# Effect of phosphatidylcholine lipid nanoparticle feeding on the Exaiptasia diaphana host proteome

Adult Exaiptasia diaphana anemones, a model for symbiotic corals, were given empty lipid nanoparticles made of phosphatidylcholine as a dietary supplement and compared with unsupplemented animals. Both groups include symbiotic and algae-free animals, fed brine shrimp nauplii either once or twice weekly. Whole animals were homogenized and the algal symbionts were removed by centrifugation before the host proteins were analysed. Lipid nanoparticles are lipid vesicles widely used as delivery vehicles, and here they serve as a source of extra lipid.

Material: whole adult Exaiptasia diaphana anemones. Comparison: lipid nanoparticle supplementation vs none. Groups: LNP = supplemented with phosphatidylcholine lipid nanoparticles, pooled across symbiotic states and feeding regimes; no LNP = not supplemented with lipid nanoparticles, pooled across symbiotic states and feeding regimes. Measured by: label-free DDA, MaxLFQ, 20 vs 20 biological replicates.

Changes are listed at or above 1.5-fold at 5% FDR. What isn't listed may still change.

Of 4022 proteins compared, 79 were higher and 99 lower in “LNP” than in “no LNP”.

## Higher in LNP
KXJ17227.1 (hypothetical protein AC249_AIPGENE12332); 15-fold, 20/20 agree
KXJ15850.1 (hypothetical protein AC249_AIPGENE21961); 8.9-fold, 17/17 agree
KXJ26721.1 (hypothetical protein AC249_AIPGENE9314); 8.1-fold, 20/20 agree
KXJ21045.1 (Chondroitin sulfate ABC exolyase); 6.6-fold, 19/19 agree
KXJ10460.1 (N-acetylated-alpha-linked acidic dipeptidase 2); 5.5-fold, 15/15 agree
KXJ10290.1 (Golgi-associated plant pathogenesis-related protein 1); 5.4-fold, 20/20 agree
KXJ26435.1 (hypothetical protein AC249_AIPGENE11586); 5.1-fold, 20/20 agree
KXJ23640.1 (Discoidin domain-containing receptor 2); 5-fold, 11/11 agree
KXJ05346.1 (Chondroitin sulfate ABC exolyase, partial); 4.9-fold, 20/20 agree
KXJ15861.1 (hypothetical protein AC249_AIPGENE21945); 4.6-fold, 20/20 agree
KXJ13456.1 (Protein PRY2); 3.9-fold, 19/20 agree
KXJ06179.1 (hypothetical protein AC249_AIPGENE8796); 3.4-fold, 16/18 agree
KXJ16091.1 (Inactive pancreatic lipase-related protein 1); 3.4-fold, 20/20 agree
KXJ06887.1 (Toxin CrTX-A); 3.1-fold, 16/17 agree
KXJ10466.1 (hypothetical protein AC249_AIPGENE22145); 3.1-fold, 10/11 agree
KXJ13076.1 (Epididymal secretory protein E1); 3.1-fold, 19/20 agree
KXJ12767.1 (hypothetical protein AC249_AIPGENE12846); 3-fold, 20/20 agree
KXJ10817.1 (Pertussis toxin subunit 1-like); 2.9-fold, 15/16 agree
KXJ11400.1 (Iron-regulated protein FrpA); 2.8-fold, 19/19 agree
KXJ28536.1 (L-threonine ammonia-lyase); 2.6-fold, 15/17 agree
KXJ22644.1 (Gamma-interferon-inducible lysosomal thiol reductase); 2.6-fold, 12/12 agree
KXJ29528.1 (Neurotrypsin); 2.5-fold, 18/18 agree
KXJ29183.1 (Cholinesterase); 2.5-fold, 19/19 agree
KXJ27042.1 (Lysosomal aspartic protease); 2.4-fold, 20/20 agree
KXJ22673.1 (Sonic hedgehog protein); 2.4-fold, 17/19 agree
KXJ21401.1 (hypothetical protein AC249_AIPGENE8869); 2.4-fold, 20/20 agree
KXJ26441.1 (CD209 antigen-like protein 2); 2.4-fold, 19/20 agree
KXJ24651.1 (Retinoschisin); 2.4-fold, 19/20 agree
KXJ13108.1 (Oncoprotein-induced transcript 3 protein); 2.4-fold, 19/20 agree
KXJ29980.1 (Mammalian ependymin-related protein 1); 2.3-fold, 20/20 agree
KXJ06040.1 (Retinoschisin, partial); 2.3-fold, 19/20 agree
KXJ13466.1 (AT-rich interactive domain-containing protein 2); 2.3-fold, 17/18 agree
KXJ27854.1 (Snaclec 5); 2.3-fold, 18/20 agree
KXJ09940.1 (Lipid storage droplets surface-binding protein 2); 2.3-fold, 20/20 agree
KXJ19793.1 (hypothetical protein AC249_AIPGENE12072); 2.1-fold, 13/16 agree
KXJ22064.1 (hypothetical protein AC249_AIPGENE3543); 2.1-fold, 20/20 agree
KXJ22040.1 (Peptidase M20 domain-containing protein 2); 2.1-fold, 11/12 agree
KXJ27515.1 (Palmitoyl-protein thioesterase 1); 2.1-fold, 20/20 agree
KXJ10697.1 (Arylsulfatase I); 2-fold, 20/20 agree
KXJ11863.1 (Cathepsin L); 2-fold, 18/20 agree
KXJ11277.1 (Isocitrate lyase); 2-fold, 20/20 agree
KXJ06889.1 (Toxin CrTX-A); 2-fold, 17/20 agree
KXJ23402.1 (Protein CREG2); 2-fold, 20/20 agree
KXJ25440.1 (Acyl-CoA dehydrogenase family member 9, mitochondrial); 1.9-fold, 20/20 agree
KXJ20156.1 (Carnitine O-palmitoyltransferase 1, liver isoform); 1.9-fold, 20/20 agree
KXJ29623.1 (Argininosuccinate synthase); 1.9-fold, 20/20 agree
KXJ16333.1 (WSC domain-containing protein 1); 1.9-fold, 15/18 agree
KXJ27176.1 (Rho guanine nucleotide exchange factor 2); 1.9-fold, 14/16 agree
KXJ30101.1 (hypothetical protein AC249_AIPGENE13210); 1.9-fold, 19/20 agree
KXJ20549.1 (Protein tyrosine phosphatase type IVA 3); 1.9-fold, 14/15 agree
KXJ29192.1 (ABC transporter B family member 1); 1.9-fold, 20/20 agree
KXJ22075.1 (Tauropine dehydrogenase); 1.9-fold, 19/20 agree
KXJ20159.1 (Cytochrome P450 4F5); 1.9-fold, 19/20 agree
KXJ11496.1 (Protein farnesyltransferase subunit beta); 1.8-fold, 15/19 agree
KXJ17578.1 (hypothetical protein AC249_AIPGENE24400); 1.8-fold, 14/15 agree
KXJ16681.1 (Lactadherin); 1.8-fold, 16/17 agree
KXJ28282.1 (hypothetical protein AC249_AIPGENE5842); 1.8-fold, 17/20 agree
KXJ26062.1 (Phosphonoacetaldehyde hydrolase); 1.8-fold, 16/20 agree
KXJ12820.1 (Apolipophorin); 1.8-fold, 19/20 agree
KXJ23006.1 (Heme-binding protein 2); 1.8-fold, 16/20 agree
KXJ19205.1 (Transportin-1); 1.7-fold, 17/17 agree
KXJ10839.1 (Isoaspartyl peptidase/L-asparaginase); 1.7-fold, 20/20 agree
KXJ17631.1 (Cytochrome b561 and DOMON domain-containing protein); 1.7-fold, 18/19 agree
KXJ29215.1 (Uncharacterized protein YMR196W); 1.7-fold, 17/20 agree
KXJ06388.1 (putative serine-O-acetyltransferase cys2, partial); 1.7-fold, 19/20 agree
KXJ17864.1 (b(0,+)-type amino acid transporter 1); 1.6-fold, 20/20 agree
KXJ29456.1 (Aminopeptidase N); 1.6-fold, 18/20 agree
KXJ09729.1 (Carbamoyl-phosphate synthase [ammonia], mitochondrial); 1.6-fold, 19/20 agree
KXJ08172.1 (Neutral and basic amino acid transport protein rBAT); 1.6-fold, 20/20 agree
KXJ11317.1 (b(0,+)-type amino acid transporter 1); 1.6-fold, 19/20 agree
KXJ17630.1 (Dynein alpha chain, flagellar outer arm); 1.6-fold, 20/20 agree
KXJ12834.1 (Obelin); 1.6-fold, 17/20 agree
KXJ27691.1 (Glutamate-rich protein 3); 1.6-fold, 19/20 agree
KXJ23167.1 (Very long-chain specific acyl-CoA dehydrogenase, mitochondrial); 1.5-fold, 20/20 agree
KXJ16954.1 (Selenoprotein O); 1.5-fold, 16/18 agree
KXJ24382.1 (Serine--pyruvate aminotransferase, mitochondrial); 1.5-fold, 20/20 agree
KXJ10727.1 (ATP-binding cassette sub-family A member 1); 1.5-fold, 19/20 agree
KXJ25382.1 (hypothetical protein AC249_AIPGENE6952); 1.5-fold, 17/20 agree
KXJ19417.1 (Sarcosine dehydrogenase, mitochondrial); 1.5-fold, 20/20 agree

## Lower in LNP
KXJ10935.1 (Peptide deformylase, mitochondrial); 7.3-fold, 5/5 agree
KXJ14778.1 (2-oxoglutarate and iron-dependent oxygenase domain-containing protein 2); 6.2-fold, 14/14 agree
KXJ11070.1 (hypothetical protein AC249_AIPGENE6048); 5.2-fold, 20/20 agree
KXJ14261.1 (Muscle, skeletal receptor tyrosine protein kinase); 3.9-fold, 4/4 agree
KXJ30118.1 (hypothetical protein AC249_AIPGENE13174); 2.8-fold, 13/14 agree
KXJ23309.1 (Sodium-dependent phosphate transport protein 2B); 2.7-fold, 12/13 agree
KXJ05169.1 (Tenascin-R, partial); 2.6-fold, 20/20 agree
KXJ15760.1 (hypothetical protein AC249_AIPGENE8654); 2.5-fold, 19/20 agree
KXJ10685.1 (Melanotransferrin); 2.5-fold, 19/20 agree
KXJ29670.1 (hypothetical protein AC249_AIPGENE20861); 2.4-fold, 19/20 agree
KXJ09479.1 (Golgi-associated plant pathogenesis-related protein 1); 2.3-fold, 18/19 agree
KXJ20913.1 (hypothetical protein AC249_AIPGENE28908); 2.3-fold, 8/11 agree
KXJ21068.1 (Insoluble matrix shell protein 1); 2.3-fold, 20/20 agree
KXJ08873.1 (Carbonic anhydrase 2); 2.2-fold, 20/20 agree
KXJ06761.1 (Techylectin-5B, partial); 2.2-fold, 19/20 agree
KXJ12969.1 (Titin); 2.2-fold, 14/15 agree
KXJ15651.1 (Collagen triple helix repeat-containing protein 1); 2.2-fold, 19/20 agree
KXJ21176.1 (Dual serine/threonine and tyrosine protein kinase); 2.2-fold, 13/15 agree
KXJ16097.1 (hypothetical protein AC249_AIPGENE6266); 2.1-fold, 19/20 agree
KXJ11961.1 (SPRY domain-containing SOCS box protein 4); 2.1-fold, 14/16 agree
KXJ07713.1 (Interferon-induced guanylate-binding protein 1); 2.1-fold, 15/16 agree
KXJ18076.1 (hypothetical protein AC249_AIPGENE8559); 2.1-fold, 15/15 agree
KXJ18049.1 (Protein lin-54-like); 2.1-fold, 9/9 agree
KXJ13402.1 (Arginase-1); 2-fold, 8/8 agree
KXJ18571.1 (Interferon-induced protein 44); 2-fold, 19/20 agree
KXJ20243.1 (hypothetical protein AC249_AIPGENE16574); 2-fold, 17/19 agree
KXJ10940.1 (Peptide deformylase, mitochondrial); 2-fold, 18/19 agree
KXJ13611.1 (Lactadherin); 2-fold, 17/17 agree
KXJ27482.1 (Sushi, von Willebrand factor type A, EGF and pentraxin domain-containing protein 1); 2-fold, 12/14 agree
KXJ26384.1 (hypothetical protein AC249_AIPGENE11642); 2-fold, 16/20 agree
KXJ29895.1 (Golgi-associated plant pathogenesis-related protein 1); 1.9-fold, 18/20 agree
KXJ14050.1 (Cytosolic phospholipase A2); 1.9-fold, 12/15 agree
KXJ13465.1 (hypothetical protein AC249_AIPGENE18598); 1.9-fold, 10/12 agree
KXJ23503.1 (Plasma kallikrein); 1.9-fold, 20/20 agree
KXJ09761.1 (hypothetical protein AC249_AIPGENE3296); 1.9-fold, 19/20 agree
KXJ21317.1 (Dynamin-related protein 1A); 1.9-fold, 18/18 agree
KXJ24540.1 (Sushi, von Willebrand factor type A, EGF and pentraxin domain-containing protein 1); 1.8-fold, 14/16 agree
KXJ30017.1 (Toxin AvTX-60A); 1.8-fold, 19/20 agree
KXJ22918.1 (Cytidine and dCMP deaminase domain-containing protein 1); 1.8-fold, 19/20 agree
KXJ07708.1 (hypothetical protein AC249_AIPGENE19168, partial); 1.8-fold, 20/20 agree
KXJ19654.1 (Chymotrypsin B); 1.8-fold, 16/20 agree
KXJ10945.1 (Transmembrane protease serine 9); 1.8-fold, 16/17 agree
KXJ12313.1 (Coagulation factor VIII); 1.8-fold, 19/20 agree
KXJ22885.1 (hypothetical protein AC249_AIPGENE26245); 1.7-fold, 19/20 agree
KXJ06029.1 (hypothetical protein AC249_AIPGENE5358, partial); 1.7-fold, 20/20 agree
KXJ26206.1 (hypothetical protein AC249_AIPGENE3382); 1.7-fold, 20/20 agree
KXJ21986.1 (Tyrosine-protein kinase Fer); 1.7-fold, 17/17 agree
KXJ10614.1 (Chymotrypsinogen B); 1.7-fold, 15/20 agree
KXJ10932.1 (Chymotrypsinogen B); 1.7-fold, 19/20 agree
KXJ29233.1 (hypothetical protein AC249_AIPGENE16961); 1.7-fold, 11/12 agree
KXJ08636.1 (Golgi-associated plant pathogenesis-related protein 1); 1.7-fold, 15/15 agree
KXJ09687.1 (Epidermal growth factor receptor kinase substrate 8); 1.7-fold, 20/20 agree
KXJ29020.1 (Neuroglobin); 1.7-fold, 20/20 agree
KXJ23199.1 (Steroid 17-alpha-hydroxylase/17,20 lyase); 1.7-fold, 15/18 agree
KXJ11182.1 (putative methyltransferase-like C25B8.10); 1.7-fold, 13/15 agree
KXJ22470.1 (Blastula protease 10); 1.7-fold, 16/20 agree
KXJ19925.1 (hypothetical protein AC249_AIPGENE24832); 1.7-fold, 17/20 agree
KXJ04992.1 (hypothetical protein AC249_AIPGENE28627, partial); 1.7-fold, 17/20 agree
KXJ24478.1 (Paired box protein Pax-6); 1.7-fold, 11/12 agree
KXJ21117.1 (Deoxyribonuclease-1); 1.7-fold, 11/15 agree
KXJ13270.1 (Nematocyte expressed protein 6); 1.7-fold, 17/20 agree
KXJ27196.1 (Hemicentin-1); 1.7-fold, 18/20 agree
KXJ25224.1 (hypothetical protein AC249_AIPGENE22517); 1.6-fold, 20/20 agree
KXJ30165.1 (Chymotrypsin-C); 1.6-fold, 20/20 agree
KXJ27488.1 (Sushi, von Willebrand factor type A, EGF and pentraxin domain-containing protein 1); 1.6-fold, 19/20 agree
KXJ13546.1 (Zinc metalloproteinase nas-14); 1.6-fold, 18/20 agree
KXJ13838.1 (Torsin-1A-interacting protein 1); 1.6-fold, 15/17 agree
KXJ16306.1 (Chymotrypsinogen B); 1.6-fold, 20/20 agree
KXJ18484.1 (E3 ubiquitin-protein ligase DTX3L); 1.6-fold, 14/17 agree
KXJ18756.1 (E3 ubiquitin-protein ligase HECTD1); 1.6-fold, 17/20 agree
KXJ29911.1 (Toxin AvTX-60A); 1.6-fold, 14/17 agree
KXJ13966.1 (ETS domain-containing protein Elk-1); 1.6-fold, 16/17 agree
KXJ14544.1 (Vitellogenin-2); 1.6-fold, 17/20 agree
KXJ23411.1 (Beta-hexosaminidase); 1.6-fold, 18/20 agree
KXJ16335.1 (Transmembrane protease serine 9); 1.6-fold, 20/20 agree
KXJ27734.1 (hypothetical protein AC249_AIPGENE16830); 1.6-fold, 17/20 agree
KXJ14463.1 (DBH-like monooxygenase protein 2-like); 1.6-fold, 20/20 agree
KXJ28479.1 (Acidic mammalian chitinase); 1.6-fold, 19/20 agree
KXJ12239.1 (hypothetical protein AC249_AIPGENE5668); 1.6-fold, 18/20 agree
KXJ23077.1 (Zinc metalloproteinase nas-15); 1.6-fold, 19/20 agree
KXJ09191.1 (putative tyrosinase-like protein tyr-1); 1.6-fold, 18/20 agree
KXJ25041.1 (Catenin delta-2); 1.6-fold, 15/19 agree
KXJ27092.1 (Sushi, von Willebrand factor type A, EGF and pentraxin domain-containing protein 1); 1.5-fold, 13/15 agree
KXJ14301.1 (Zinc metalloproteinase nas-15); 1.5-fold, 19/20 agree
KXJ12756.1 (Endothelin-converting enzyme 1); 1.5-fold, 20/20 agree
KXJ12440.1 (hypothetical protein AC249_AIPGENE874); 1.5-fold, 18/20 agree
KXJ10803.1 (hypothetical protein AC249_AIPGENE28724); 1.5-fold, 20/20 agree
KXJ26521.1 (Sushi, von Willebrand factor type A, EGF and pentraxin domain-containing protein 1); 1.5-fold, 19/20 agree
KXJ21181.1 (Golgi-associated plant pathogenesis-related protein 1); 1.5-fold, 18/19 agree
KXJ13722.1 (Neprilysin); 1.5-fold, 20/20 agree
KXJ29976.1 (Toxin PsTX-60B); 1.5-fold, 17/20 agree
KXJ22929.1 (Chymotrypsin-like protease CTRL-1); 1.5-fold, 20/20 agree
KXJ14210.1 (Equinatoxin-2); 1.5-fold, 20/20 agree
KXJ15783.1 (UDP-xylose and UDP-N-acetylglucosamine transporter); 1.5-fold, 17/20 agree
KXJ29867.1 (putative skeletal organic matrix protein 5); 1.5-fold, 17/19 agree
KXJ12645.1 (hypothetical protein AC249_AIPGENE20331); 1.5-fold, 20/20 agree
KXJ20347.1 (Mediator of RNA polymerase II transcription subunit 13); 1.5-fold, 15/18 agree
KXJ12230.1 (hypothetical protein AC249_AIPGENE5651); 1.5-fold, 20/20 agree
KXJ08635.1 (Golgi-associated plant pathogenesis-related protein 1); 1.5-fold, 16/20 agree

Several lysosomal proteins rise with supplementation: lysosomal aspartic protease, gamma-interferon-inducible lysosomal thiol reductase and palmitoyl-protein thioesterase 1. Very long-chain acyl-CoA dehydrogenase, which catalyses the first step of mitochondrial beta-oxidation, also rises, consistent with increased lipid processing, as does an inactive pancreatic lipase-related protein, which has no lipase activity. Many of the largest changes are uncharacterized hypothetical proteins, and the comparison pools symbiotic states and feeding regimes.